**Chlorocebus sabaeus PHLDB2, Pleckstrin homology like domain family B member 2 [A0A0D9R2K8]**

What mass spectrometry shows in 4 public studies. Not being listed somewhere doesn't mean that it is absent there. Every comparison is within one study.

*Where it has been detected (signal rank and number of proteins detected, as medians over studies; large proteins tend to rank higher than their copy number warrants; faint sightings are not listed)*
- Vero E6 cells  #1800 of 5100 (2 studies, 640 to 3000)
- Vero E6 cells (Chlorocebus sabaeus with Severe acute respiratory syndrome coronavirus 2)  #2200 of 4400 (3 studies, 600 to 3300)
- COS-7 cells  #3100 of 7900 (1 study)